== Ssbp2 (Single-stranded DNA-binding protein 2) in Mus musculus [Q9CYZ8] ==

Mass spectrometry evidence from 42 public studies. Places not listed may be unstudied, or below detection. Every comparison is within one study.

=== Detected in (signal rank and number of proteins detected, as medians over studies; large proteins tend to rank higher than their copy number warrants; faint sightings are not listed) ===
astrocytes [#1500 of 6200 (1 study)]
neuroblastoma tumor [#2300 of 8200 (2 studies, 1600 to 2900)]
dentate gyrus granule cell layer [#1600 of 3700 (1 study)]
retina [#2100 of 5400 (4 studies, 1900 to 3200)]
neocortex [#2200 of 5100 (1 study)]
cortical neurons [#2400 of 6000 (3 studies, 2200 to 3100)]
microglia [#3200 of 6700 (4 studies, 1700 to 4800)]
hematopoietic progenitor cells [#3200 of 6600 (1 study)]
hypothalamus [#3100 of 6200 (2 studies, 2900 to 3400)]
hippocampal CA pyramidal cell layer [#2500 of 3800 (1 study)]
CD4+ T cells [#3300 of 6100 (3 studies, 3100 to 4200)]
thymus [#3900 of 7800 (3 studies, 2400 to 4600)]
cerebral cortex [#3800 of 7100 (2 studies, 3400 to 4300)]
spleen [#4000 of 7800 (2 studies, 2700 to 5400)]
testis [#4400 of 8600 (1 study)]
hippocampus [#4100 of 6600 (3 studies, 2900 to 5000)]
primary neurons [#4800 of 9200 (1 study)]
brain [#4700 of 7800 (3 studies, 3300 to 6100)]
blood progenitor cells [#5000 of 8300 (1 study)]
hippocampal neurons [#5000 of 8000 (1 study)]
large intestine [#4900 of 7300 (1 study)]
CD8+ T cells [#5100 of 7900 (1 study)]

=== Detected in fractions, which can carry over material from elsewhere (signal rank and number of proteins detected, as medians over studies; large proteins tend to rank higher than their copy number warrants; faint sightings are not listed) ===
cerebral cortex, cytosol [#2500 of 8200 (1 study)]

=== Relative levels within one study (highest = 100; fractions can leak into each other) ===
fractions of neural stem cells: nucleus 100, whole 46, cytosol 34

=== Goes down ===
Compound 27 Elovl1 inhibitor (5 days) vs vehicle — cytoplasmic fraction of bone marrow cells from INR leukemic mice co-cultured with bone marrow endothelial cells — 2.1× (n=3)
4 weeks vs 1 week of age — brain of C57BL/6J mice — 2.5× (n=9)
CD3/CD28 activation for 48 h vs non-stimulated, empty vector — primary CD4+ T cells from mice transduced with an empty vector — 2.1× (n=4)
4 weeks vs 1 week of age — kidney of C57BL/6J mice — 2.3× (n=10)
old (20 months) vs young (3 months) — right ventricle of male C57BL/6J mice — 1.7× (n=5)
zygotene vs leptotene spermatocytes — sorted male germ cells from mouse testis — 1.6× (n=3)
4 weeks vs 1 week of age — spleen of C57BL/6J mice — 2.1× (n=10)

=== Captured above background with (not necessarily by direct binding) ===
PSD95 intrabody-TurboID vs control TurboID, AppNL-G-F mice, 6 months — biotinylated proteins captured from hippocampal CA1 pyramidal neurons of mice — 2.4× (n=4)

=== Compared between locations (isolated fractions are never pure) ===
dentate gyrus granule cells vs CA pyramidal cells — Mus musculus — 2.5× higher (n=2)
nucleus vs whole cell input — mouse neural stem cells — 2.2× higher (n=4)
nucleus vs cytosol — mouse neural stem cells — 2.7× higher (n=4)

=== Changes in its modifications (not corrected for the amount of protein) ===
S321 phosphorylation (Q9CYZ8): insulin (100 nM, 10 min) vs no insulin, in dexamethasone-treated cells — mouse 3T3-L1 adipocytes differentiated in culture — 1.8× lower (n=4)
S321 phosphorylation (Q9CYZ8): insulin (100 nM, 10 min) vs no insulin, in MPQ-treated cells — mouse 3T3-L1 adipocytes differentiated in culture — 1.5× lower (n=4)
S321 phosphorylation (Q9CYZ8): chronic insulin vs untreated, both insulin-stimulated — mouse 3T3-L1 adipocytes differentiated in culture — 1.6× higher (n=4)
S321 phosphorylation (Q9CYZ8): TNF vs untreated, both insulin-stimulated — mouse 3T3-L1 adipocytes differentiated in culture — 2.3× higher (n=4)
S321 phosphorylation (Q9CYZ8): TNF vs untreated, both unstimulated — mouse 3T3-L1 adipocytes differentiated in culture — 1.9× higher (n=4)
S326 phosphorylation (Q9CYZ8): pilocarpine-induced status epilepticus vs mock treatment, both 4 h after, diazepam given to both — hippocampus of adult male C57BL/6N mice — 1.3× lower (n=4)
S328 phosphorylation (Q9CYZ8): insulin (100 nM, 10 min) vs no insulin, in dexamethasone-treated cells — mouse 3T3-L1 adipocytes differentiated in culture — 1.5× higher (n=4)
S328 phosphorylation (Q9CYZ8): dexamethasone vs untreated, both insulin-stimulated — mouse 3T3-L1 adipocytes differentiated in culture — 1.5× higher (n=4)
T333 phosphorylation (Q9CYZ8): dexamethasone vs untreated, both insulin-stimulated — mouse 3T3-L1 adipocytes differentiated in culture — 1.8× higher (n=4)
T333 phosphorylation (Q9CYZ8): TNF vs untreated, both insulin-stimulated — mouse 3T3-L1 adipocytes differentiated in culture — 1.5× higher (n=4)
T333 phosphorylation (Q9CYZ8): dexamethasone vs untreated, both unstimulated — mouse 3T3-L1 adipocytes differentiated in culture — 1.6× higher (n=4)
T333 phosphorylation (Q9CYZ8): TNF vs untreated, both unstimulated — mouse 3T3-L1 adipocytes differentiated in culture — 1.7× higher (n=4)